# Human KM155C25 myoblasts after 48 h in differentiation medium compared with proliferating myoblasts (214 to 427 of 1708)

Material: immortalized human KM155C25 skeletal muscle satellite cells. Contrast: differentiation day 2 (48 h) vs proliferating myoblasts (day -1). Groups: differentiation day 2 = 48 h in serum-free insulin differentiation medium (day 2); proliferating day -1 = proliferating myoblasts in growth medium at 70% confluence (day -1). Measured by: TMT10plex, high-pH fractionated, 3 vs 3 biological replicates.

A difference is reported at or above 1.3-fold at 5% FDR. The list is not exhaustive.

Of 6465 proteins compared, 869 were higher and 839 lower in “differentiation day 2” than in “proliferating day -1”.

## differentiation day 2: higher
Gene,Name,Fold change
UAP1L1,UDP-N-acetylhexosamine pyrophosphorylase-like protein 1,2.1x
MACROD1,ADP-ribose glycohydrolase MACROD1,2.1x
ZNF618,Zinc finger protein 618,2x
MTSS1,Protein MTSS 1,2x
HSPB3,Heat shock protein beta-3,2x
LDB3,LIM domain-binding protein 3,2x
RTN4,Reticulon-4,2x
FILIP1,Filamin-A-interacting protein 1,2x
PPP1R12B,Protein phosphatase 1 regulatory subunit 12B,2x
CYB5R1,NADH-cytochrome b5 reductase 1,2x
TNNT1,"Troponin T, slow skeletal muscle",2x
CAP2,Adenylyl cyclase-associated protein 2,2x
TOM1,Target of Myb1 membrane trafficking protein,2x
GRN,Progranulin,2x
TPCN1,Two pore channel protein 1,2x
DPP7,Dipeptidyl peptidase 2,2x
GMPR,GMP reductase 1,2x
HDAC5,Histone deacetylase 5,2x
ALPK3,Alpha-protein kinase 3,2x
CAND2,Cullin-associated NEDD8-dissociated protein 2,2x
AGPAT5,1-acyl-sn-glycerol-3-phosphate acyltransferase epsilon,2x
FRY,Protein furry homolog,2x
CYRIB,CYFIP-related Rac1 interactor B,2x
CACNB1,Voltage-dependent L-type calcium channel subunit beta-1,2x
ADAMTS5,A disintegrin and metalloproteinase with thrombospondin motifs 5,2x
HSPB2,Heat shock protein beta-2,1.9x
ALDH6A1,"Methylmalonate-semialdehyde/malonate-semialdehyde dehydrogenase [acylating], mitochondrial",1.9x
PLPP1,Phospholipid phosphatase 1,1.9x
JAG1,Protein jagged-1,1.9x
ARHGAP6,Rho GTPase-activating protein 6,1.9x
VSIR,V-type immunoglobulin domain-containing suppressor of T-cell activation,1.9x
SOX8,Transcription factor SOX-8,1.9x
C1orf198,Uncharacterized protein C1orf198,1.9x
EEF2K,Eukaryotic elongation factor 2 kinase,1.9x
SOD2,"Superoxide dismutase [Mn], mitochondrial",1.9x
CASZ1,Zinc finger protein castor homolog 1,1.9x
NEU1,Sialidase-1,1.9x
PADI2,Protein-arginine deiminase type-2,1.9x
ANK2,Ankyrin-2,1.9x
ITGA7,Integrin alpha-7,1.9x
PTGFRN,Prostaglandin F2 receptor negative regulator,1.9x
MYL11,Myosin regulatory light chain 11,1.9x
PPM1E,Protein phosphatase 1E,1.9x
TNNI2,"Troponin I, fast skeletal muscle",1.9x
ANKRD1,Ankyrin repeat domain-containing protein 1,1.9x
CCDC141,Coiled-coil domain-containing protein 141,1.9x
NUAK1,NUAK family SNF1-like kinase 1,1.9x
PVR,Poliovirus receptor,1.8x
OBSL1,Obscurin-like protein 1,1.8x
EYA4,Protein phosphatase EYA4,1.8x
TMT1A,Thiol S-methyltransferase TMT1A,1.8x
VWA5A,von Willebrand factor A domain-containing protein 5A,1.8x
AKAP7,A-kinase anchor protein 7 isoform gamma,1.8x
ALDH3A2,Aldehyde dehydrogenase family 3 member A2,1.8x
SARDH,"Sarcosine dehydrogenase, mitochondrial",1.8x
PHYH,"Phytanoyl-CoA dioxygenase, peroxisomal",1.8x
PREPL,Prolyl endopeptidase-like,1.8x
ZBTB18,Zinc finger and BTB domain-containing protein 18,1.8x
XIRP2,Xin actin-binding repeat-containing protein 2,1.8x
FAM107B,Protein FAM107B,1.8x
PRICKLE1,Prickle-like protein 1,1.8x
CORO7,Coronin-7,1.8x
PC,"Pyruvate carboxylase, mitochondrial",1.8x
COQ8A,"Atypical kinase COQ8A, mitochondrial",1.8x
DAAM1,Disheveled-associated activator of morphogenesis 1,1.8x
DPP4,Dipeptidyl peptidase 4,1.8x
TARS3,"Threonine--tRNA ligase 2, cytoplasmic",1.8x
FAM117B,Protein FAM117B,1.8x
SNX21,Sorting nexin-21,1.8x
CDKN2C,Cyclin-dependent kinase 4 inhibitor C,1.8x
ZBTB20,Zinc finger and BTB domain-containing protein 20,1.8x
NUDT16L1,Tudor-interacting repair regulator protein,1.8x
CASQ2,Calsequestrin-2,1.8x
AASS,"Alpha-aminoadipic semialdehyde synthase, mitochondrial",1.8x
CYP27A1,"Sterol 26-hydroxylase, mitochondrial",1.8x
C11orf54,Ester hydrolase C11orf54,1.8x
PDCD4,Programmed cell death protein 4,1.8x
MYL1,"Myosin light chain 1/3, skeletal muscle isoform",1.8x
ASAP3,"Arf-GAP with SH3 domain, ANK repeat and PH domain-containing protein 3",1.8x
ARHGEF37,Rho guanine nucleotide exchange factor 37,1.8x
RDH5,Retinol dehydrogenase 5,1.8x
PHLDB2,Pleckstrin homology-like domain family B member 2,1.8x
AK3,"GTP:AMP phosphotransferase AK3, mitochondrial",1.8x
IDH2,"Isocitrate dehydrogenase [NADP], mitochondrial",1.8x
DZIP3,E3 ubiquitin-protein ligase DZIP3,1.8x
FLNC,Filamin-C,1.8x
SGCG,Gamma-sarcoglycan,1.8x
SHF,SH2 domain-containing adapter protein F,1.8x
MIDEAS,Mitotic deacetylase-associated SANT domain protein,1.8x
HTRA3,Serine protease HTRA3,1.8x
MECP2,Methyl-CpG-binding protein 2,1.7x
ARL6IP5,PRA1 family protein 3,1.7x
AIF1L,Allograft inflammatory factor 1-like,1.7x
SEMA6B,Semaphorin-6B,1.7x
NEB,Nebulin,1.7x
MYH3,Myosin-3,1.7x
IRF2BPL,Probable E3 ubiquitin-protein ligase IRF2BPL,1.7x
TRIM54,Tripartite motif-containing protein 54,1.7x
INPP4B,Inositol polyphosphate 4-phosphatase type II,1.7x
PLXNB1,Plexin-B1,1.7x
HTRA1,Serine protease HTRA1,1.7x
COL1A1,Collagen alpha-1(I) chain,1.7x
CLCN5,H(+)/Cl(-) exchange transporter 5,1.7x
STYXL2,Serine/threonine/tyrosine-interacting-like protein 2,1.7x
H1-10,Histone H1.10,1.7x
DMPK,Myotonin-protein kinase,1.7x
HSPA4L,Heat shock 70 kDa protein 4L,1.7x

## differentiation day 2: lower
Symbol,Protein,Fold change
LRRFIP1,Leucine-rich repeat flightless-interacting protein 1,2.3x
FLT4,Vascular endothelial growth factor receptor 3,2.3x
SMTN,Smoothelin,2.2x
TMBIM6,Bax inhibitor 1,2.2x
DUT,"Deoxyuridine 5'-triphosphate nucleotidohydrolase, mitochondrial",2.2x
LTBP2,Latent-transforming growth factor beta-binding protein 2,2.2x
OAT,"Ornithine aminotransferase, mitochondrial",2.2x
SKA2,Spindle and kinetochore-associated protein 2,2.2x
NCAPD2,Condensin complex subunit 1,2.2x
PRIM2,DNA primase large subunit,2.2x
ANTXR2,Anthrax toxin receptor 2,2.2x
NCAPH,Condensin complex subunit 2,2.2x
ATAD2,ATPase family AAA domain-containing protein 2,2.2x
ZFP36L1,mRNA decay activator protein ZFP36L1,2.1x
SPC24,Kinetochore protein Spc24,2.1x
ECE1,Endothelin-converting enzyme 1,2.1x
CKS2,Cyclin-dependent kinases regulatory subunit 2,2.1x
FN1,Fibronectin,2.1x
PTTG1IP,Pituitary tumor-transforming gene 1 protein-interacting protein,2.1x
APOBEC3B,DNA dC->dU-editing enzyme APOBEC-3B,2.1x
MELK,Maternal embryonic leucine zipper kinase,2.1x
PID1,"PTB-containing, cubilin and LRP1-interacting protein",2.1x
MCM4,DNA replication licensing factor MCM4,2.1x
LRRC17,Leucine-rich repeat-containing protein 17,2.1x
ZDHHC13,Palmitoyltransferase ZDHHC13,2.1x
PROSER2,Proline and serine-rich protein 2,2.1x
CASP8AP2,CASP8-associated protein 2,2.1x
B4GALT1,"Beta-1,4-galactosyltransferase 1",2.1x
C1GALT1C1,C1GALT1-specific chaperone 1,2.1x
MCM3,DNA replication licensing factor MCM3,2.1x
NAV3,Neuron navigator 3,2.1x
HMMR,Hyaluronan mediated motility receptor,2.1x
KIF23,Kinesin-like protein KIF23,2.1x
MYF5,Myogenic factor 5,2.1x
TAGLN,Transgelin,2.1x
MICAL2,[F-actin]-monooxygenase MICAL2,2.1x
ANTXR1,Anthrax toxin receptor 1,2x
SLC1A5,Neutral amino acid transporter B(0),2x
CETN3,Centrin-3,2x
STEAP1,STEAP1 protein,2x
ADAM9,Disintegrin and metalloproteinase domain-containing protein 9,2x
C1GALT1,Glycoprotein-N-acetylgalactosamine 3-beta-galactosyltransferase 1,2x
JUNB,Transcription factor JunB,2x
SDC4,Syndecan-4,2x
MCM5,DNA replication licensing factor MCM5,2x
ERRFI1,ERBB receptor feedback inhibitor 1,2x
SIPA1L3,Signal-induced proliferation-associated 1-like protein 3,2x
SH3BP4,SH3 domain-binding protein 4,2x
TEX30,Testis-expressed protein 30,2x
NCAPG2,Condensin-2 complex subunit G2,2x
MAD2L1,Mitotic spindle assembly checkpoint protein MAD2A,2x
RB1,Retinoblastoma-associated protein,2x
PLOD2,"Procollagen-lysine,2-oxoglutarate 5-dioxygenase 2",2x
ARHGAP18,Rho GTPase-activating protein 18,2x
WNT5A,Protein Wnt-5a,2x
ENG,Endoglin,2x
MCM7,DNA replication licensing factor MCM7,2x
MT1F,Metallothionein-1F,2x
PODXL,Podocalyxin,2x
MCM6,DNA replication licensing factor MCM6,2x
KIFC1,Kinesin-like protein KIFC1,2x
NOTCH2,Neurogenic locus notch homolog protein 2,2x
PLCB4,"1-phosphatidylinositol 4,5-bisphosphate phosphodiesterase beta-4",2x
BLM,RecQ-like DNA helicase BLM,1.9x
C3,Complement C3,1.9x
TOPBP1,DNA topoisomerase 2-binding protein 1,1.9x
DEPDC7,DEP domain-containing protein 7,1.9x
NRP1,Neuropilin-1,1.9x
DNAJC1,DnaJ homolog subfamily C member 1,1.9x
UBR7,Putative E3 ubiquitin-protein ligase UBR7,1.9x
GLIPR1,Glioma pathogenesis-related protein 1,1.9x
MCM2,DNA replication licensing factor MCM2,1.9x
TFPI,Tissue factor pathway inhibitor,1.9x
SLC7A2,Cationic amino acid transporter 2,1.9x
STK17B,Serine/threonine-protein kinase 17B,1.9x
ERCC6L,DNA excision repair protein ERCC-6-like,1.9x
TGFBR2,TGF-beta receptor type-2,1.9x
MGLL,Monoglyceride lipase,1.9x
PAPSS2,Bifunctional 3'-phosphoadenosine 5'-phosphosulfate synthase 2,1.9x
PHLDA1,Pleckstrin homology-like domain family A member 1,1.9x
TNFRSF10D,Tumor necrosis factor receptor superfamily member 10D,1.9x
ELOVL1,Very long chain fatty acid elongase 1,1.9x
TXLNA,Alpha-taxilin,1.9x
RPL22L1,Ribosomal protein eL22-like,1.9x
SYAP1,Synapse-associated protein 1,1.9x
POLA1,DNA polymerase alpha catalytic subunit,1.8x
SRPK1,SRSF protein kinase 1,1.8x
SIRPA,Tyrosine-protein phosphatase non-receptor type substrate 1,1.8x
SOAT1,Sterol O-acyltransferase 1,1.8x
CDC42EP3,Cdc42 effector protein 3,1.8x
RRM1,Ribonucleoside-diphosphate reductase large subunit,1.8x
MGAT1,"Alpha-1,3-mannosyl-glycoprotein 2-beta-N-acetylglucosaminyltransferase",1.8x
AKAP12,A-kinase anchor protein 12,1.8x
TPM4,Tropomyosin alpha-4 chain,1.8x
SELENOK,Selenoprotein K,1.8x
EZH2,Histone-lysine N-methyltransferase EZH2,1.8x
SPTLC2,Serine palmitoyltransferase 2,1.8x
ARHGAP29,Rho GTPase-activating protein 29,1.8x
NCAPH2,Condensin-2 complex subunit H2,1.8x
EMB,Embigin,1.8x
PSD3,PH and SEC7 domain-containing protein 3,1.8x
PCDH9,Protocadherin-9,1.8x
MMP14,Matrix metalloproteinase-14,1.8x
MAP1B,Microtubule-associated protein 1B,1.8x
RBMS1,"RNA-binding motif, single-stranded-interacting protein 1",1.8x
NPAT,Protein NPAT,1.8x
MLPH,Melanophilin,1.8x